## Hic1 Hypermethylated in cancer 1 protein in Mus musculus [Q9R1Y5]

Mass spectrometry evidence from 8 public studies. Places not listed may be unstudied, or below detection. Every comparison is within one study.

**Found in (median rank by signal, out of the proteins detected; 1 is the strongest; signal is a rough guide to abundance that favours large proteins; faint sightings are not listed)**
• MutuDC cells; #2700 of 6400 (1 study)
• mast cells; #3800 of 6600 (1 study)

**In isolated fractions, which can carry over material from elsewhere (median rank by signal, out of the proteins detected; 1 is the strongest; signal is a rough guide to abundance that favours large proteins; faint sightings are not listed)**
• early differentiated embryonic stem cells, chromatin; #1100 of 4200 (1 study)

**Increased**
• primary CD4+ T cells from mice transduced with a Foxk1 vector vs primary CD4+ T cells from mice transduced with an empty vector; FOXK1 overexpression vs empty vector, both activated with CD3/CD28 for 48 h: 1.6× (n=4)

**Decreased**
• kidney of C57BL/6J mice; 4 weeks vs 1 week of age: quantified only in 1 week (n=10)
• cultured primary mouse mast cells; IgE and IL-4 vs untreated: 1.9× (n=4)
• cultured primary mouse mast cells; IL-4 and IL-33 vs untreated: 1.9× (n=4)
• MutuDC dendritic cell line from mouse; CpG vs mock: 1.9× (n=3)
• subcutaneous white adipose tissue of male C57BL/6J mice; cold (5 °C) vs thermoneutral (30 °C), 3 weeks: quantified only in sWAT thermoneutral (n=5)

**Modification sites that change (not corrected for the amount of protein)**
• S248 phosphorylation (Q9R1Y5): quiescent primary lung fibroblasts from mice, grown to confluence in culture; 450 mOsm/l medium vs 350 mOsm/l control, both at 37 °C: 1.5× lower (n=2)
• S248 phosphorylation (Q9R1Y5): quiescent primary lung fibroblasts from mice, grown to confluence in culture; 32 °C vs 37 °C, both in 350 mOsm/l medium: 1.4× higher (n=2)
• S366 phosphorylation (Q9R1Y5): mouse 3T3-L1 adipocytes differentiated in culture; chronic insulin vs untreated, both insulin-stimulated: 1.6× lower (n=4)
• Y329 phosphorylation (Q9R1Y5): mouse 3T3-L1 adipocytes differentiated in culture; dexamethasone vs untreated, both insulin-stimulated: 7.8× lower (n=4)
• Y329 phosphorylation (Q9R1Y5): mouse 3T3-L1 adipocytes differentiated in culture; dexamethasone vs untreated, both unstimulated: 6× lower (n=4)